# Homo sapiens ERICH5, Glutamate-rich protein 5

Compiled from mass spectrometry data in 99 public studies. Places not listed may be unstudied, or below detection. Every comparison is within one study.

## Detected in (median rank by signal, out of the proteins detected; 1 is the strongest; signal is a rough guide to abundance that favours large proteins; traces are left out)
  anterior lens capsule	rank 280 of 5500 (1 study)
  embryoid bodies	rank 1200 of 9000 (1 study)
  bronchoalveolar lavage fluid	rank 870 of 3300 (2 studies, 840 to 900)
  iPSC-derived retinal pigment epithelium	rank 1400 of 7600 (1 study)
  ARPE-19 cells	rank 2000 of 8300 (1 study)
  nasal epithelium ALI culture	rank 1500 of 4300 (1 study)
  tear fluid	rank 1300 of 3000 (3 studies, 890 to 1500)
  nasal epithelium ALI culture (Homo sapiens with Severe acute respiratory syndrome coronavirus 2)	rank 1700 of 4300 (1 study)
  liver spheroids	rank 2200 of 5900 (1 study)
  retinal pigment epithelium	rank 2700 of 7100 (1 study)
  liver	rank 2600 of 7000 (2 studies, 270 to 5000)
  exocrine pancreas	rank 2500 of 5800 (2 studies, 2200 to 2700)
  pancreas	rank 2400 of 5400 (2 studies, 1900 to 3000)
  pancreatic islets	rank 2300 of 4700 (3 studies, 870 to 2400)
  KBM-7 cells	rank 3000 of 7500 (1 study)
  hepatocyte spheroids	rank 2100 of 3700 (1 study)
  PC-3 cells	rank 3200 of 7500 (3 studies, 2600 to 4700)
  SNU-C5 cells (Homo sapiens with Escherichia coli)	rank 3800 of 9100 (1 study)
  A549 cells (Homo sapiens with Simian adenovirus Y25 with Severe acute respiratory syndrome coronavirus 2)	rank 3200 of 6400 (1 study)
  SNU-C5 cells	rank 3700 of 8000 (1 study)
  pancreatic neuroendocrine neoplasm	rank 3500 of 7000 (1 study)
  HCT116 cells	rank 3600 of 7400 (11 studies, middle half 3000 to 4600)
  embryonic stem cells	rank 4300 of 9000 (1 study)
  SD-1 cells	rank 3500 of 5700 (1 study)
  A549 cells	rank 4000 of 7300 (11 studies, middle half 3100 to 4300)
  cultured cancer cells	rank 4400 of 8300 (1 study)
  kidney tubular epithelial cells	rank 4800 of 9200 (1 study)
  colon cancer cells	rank 3900 of 6100 (1 study)
  A549 cells (Homo sapiens with Influenza A virus)	rank 4700 of 8600 (1 study)
  HEK293 cells	rank 4400 of 7400 (10 studies, middle half 3600 to 5200)
  RKO cells	rank 4400 of 7300 (3 studies, 3500 to 4500)
  Flp-In 293 cells	rank 4600 of 7700 (1 study)
  HFFF-TERT fibroblasts (Homo sapiens with Human betaherpesvirus 5)	rank 4700 of 7800 (1 study)
  HEK293T cells	rank 4800 of 7800 (4 studies, 2500 to 5200)
  MDA-MB-468 cells	rank 5700 of 11000 (1 study)
  Calu-3 cells (Homo sapiens with Severe acute respiratory syndrome coronavirus 2)	rank 4700 of 7400 (1 study)
  HAP1 cells	rank 4800 of 7600 (1 study)
  HEK293 Flp-In cells	rank 5200 of 8400 (1 study)
  QBI-293 cells	rank 4800 of 7000 (1 study)
  renal proximal tubular epithelial cells (Homo sapiens with BK polyomavirus)	rank 5000 of 7500 (1 study)
  renal proximal tubular epithelial cells	rank 5100 of 7500 (1 study)
  induced pluripotent stem cells	rank 5000 of 7100 (1 study)
  KYSE-270 cells	rank 5500 of 8300 (1 study)
  T-REx-293 cells	rank 5800 of 8900 (1 study)
  Huh7 cells	rank 6200 of 9000 (2 studies, 5000 to 7500)
  LS180 cells	rank 6900 of 11000 (1 study)

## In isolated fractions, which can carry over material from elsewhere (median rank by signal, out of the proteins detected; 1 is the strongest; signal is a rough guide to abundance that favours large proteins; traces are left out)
  HEK293 cells, polysome fractions 9-10	rank 350 of 2900 (1 study)

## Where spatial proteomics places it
  plasma membrane	HEK293 cells, A549 cells

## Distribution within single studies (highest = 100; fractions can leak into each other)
  bone cancer cell lines 100, ovary cancer cell lines 93, pleura cancer cell lines 79, prostate cancer cell lines 63, down to thyroid cancer cells 1
  HCC1187 cells 100, HCC1937 cells 87, BT-549 cells 17, LCC2 cells 15, down to SK-BR-3 cells 13
  HCC1143 cells 100, HCC38 cells 70, SUM149PT cells 29, BT-20 cells 16, down to T47D cells 11
  HCC1937 cells 100, MDA-MB-468 cells 59, HCC1599 cells 52, MDA-MB-453 cells 22, down to HCC2157 cells 18
  embryoid bodies 100, foreskin fibroblasts 25, embryonic stem cells 23
  Jurkat cells 100, COG-LL-356h cells 85, COG-LL-317 cells 85, A3 cells 56, down to COG-LL-332h cells 5

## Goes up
  EBV infection (7 days) vs uninfected, in primary B cells isolated from human peripheral blood and cultured: 2.1-fold (n=3)
  EBV infection (14 days) vs uninfected, in primary B cells isolated from human peripheral blood and cultured: 6-fold (n=3)
  EBV infection (28 days) vs uninfected, in primary B cells isolated from human peripheral blood and cultured: 30-fold (n=3)
  embryoid bodies vs iPSCs, in embryoid bodies differentiated from human hi12 iPSCs vs human hi12 induced pluripotent stem cells: 1.6-fold (n=3)
  embryoid body differentiation vs undifferentiated stem cells, in embryoid bodies differentiated from human H9 embryonic stem cells vs human H9 embryonic stem cells: 4.2-fold (n=3)
  gefitinib-resistant HCC827/GR vs parental HCC827, in human HCC827 lung adenocarcinoma cells: quantified only in GR resistant (n=3)
  CSC-enriched spheroids in serum-free 3D culture vs adherent parental cells in serum-containing medium, in human HCT116 colorectal cancer cells: 2.2-fold (n=3)
  replicative senescence vs proliferative cells, in human IMR90 lung fibroblasts: 1.9-fold (n=4)
  induced hepatocytes vs iPSCs, both control, in induced hepatocytes differentiated from human iPSCs in culture vs human induced pluripotent stem cells: quantified only in iHep control (n=5)
  day 7 of differentiation vs day 0 iPSCs, in human Ff-I01 iPSCs differentiated into hepatocyte-like cells in 2D culture: 3.2-fold (n=3)
  day 9 of differentiation vs day 0 iPSCs, in human Ff-I01 iPSCs differentiated into hepatocyte-like cells in 2D culture: 3.2-fold (n=3)
  day 11 of differentiation vs day 0 iPSCs, in human Ff-I01 iPSCs differentiated into hepatocyte-like cells in 2D culture: 2.1-fold (n=3)
  day 13 of differentiation vs day 0 iPSCs, in human Ff-I01 iPSCs differentiated into hepatocyte-like cells in 2D culture: 2.9-fold (n=3); this study has 2 more such comparisons
  hepatocellular carcinoma tumor vs adjacent non-tumor tissue, in liver tissue from patients with hepatocellular carcinoma: 5.4-fold (n=124)
  EZH2 inhibitor vs DMSO, in human OCI-Ly8 diffuse large B cell lymphoma cells: 1.6-fold (n=4)
  RMC-7977 (168 h) vs DMSO, in human PANC-1 pancreatic cancer cells: 3.4-fold (n=3)
  48 h after enzymatic dissociation vs undissociated monolayer, in human induced pluripotent stem cell-derived retinal pigment epithelium monolayers: 1.7-fold (n=3)
  FT671 vs DMSO, undifferentiated, in human SH-SY5Y neuroblastoma cells: quantified only in Undiff FT671 (n=3)
  differentiation for 10 days vs undifferentiated, wild type, in human SH-SY5Y neuroblastoma cells: quantified only in WT differentiated 10 (n=3)

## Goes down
  hypoxia (1% O2, 1 week) vs normoxia (21% O2), in human HEK293 wild-type cells: 1.6-fold (n=3)
  MG132 vs DMSO in cysteine-free medium, in human HEK293T cells: 1.5-fold (n=4)
  activation for 18 h vs unstimulated, in human Jurkat T cells: 1.5-fold (n=3)
  squamous cell carcinoma vs adenocarcinoma, in early-stage non-small cell lung cancer tumours: 1.3-fold (n=32)

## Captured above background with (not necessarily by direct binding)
  HA-SARS-CoV NSP6 pull-down vs control pull-down, in anti-HA pull-downs from human A549 cells expressing HA-tagged viral proteins: quantified only in SARS NSP6 (n=4)
  PSMA4-BirA* pull-down vs BirA* alone, in streptavidin pull-downs from human HEK293T (Flp-In T-REx 293) cells with tetracycline-induced expression of the biotin ligase BirA*, grown with biotin: 2.9-fold (n=4)
  late endosome/lysosome APEX2 (LAMTOR1) vs cytosolic APEX2 (NES), in streptavidin pull-downs of APEX2-biotinylated proteins from human HEK293T cells: 3.9-fold (n=3)

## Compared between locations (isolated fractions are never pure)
  100,000 g pellet vs 10,000 g pellet, in extracellular vesicles from conditioned medium of human Jurkat cells: 2.2-fold higher (n=3)
  ductal organoids vs exocrine tissue, in Homo sapiens: quantified only in Exocrine tissue (n=2)
  RKO cells vs iPSCs, in Homo sapiens: 2-fold higher (n=3)